SLC27A2, Solute carrier family 27 (Fatty acid transporter) member 2 in Sus scrofa

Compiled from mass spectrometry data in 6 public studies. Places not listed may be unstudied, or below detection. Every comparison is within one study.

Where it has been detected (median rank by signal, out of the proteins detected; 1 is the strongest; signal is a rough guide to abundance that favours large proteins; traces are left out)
kidney; #960 of 3300 (1 study)
jejunum; #1500 of 3500 (1 study)
liver; #2200 of 3700 (2 studies, 530 to 3900)

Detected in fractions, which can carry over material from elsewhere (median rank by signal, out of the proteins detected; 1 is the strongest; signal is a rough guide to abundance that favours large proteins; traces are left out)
liver, microsomes; #210 of 1600 (1 study)
liver, microsomes; #290 of 1800 (1 study)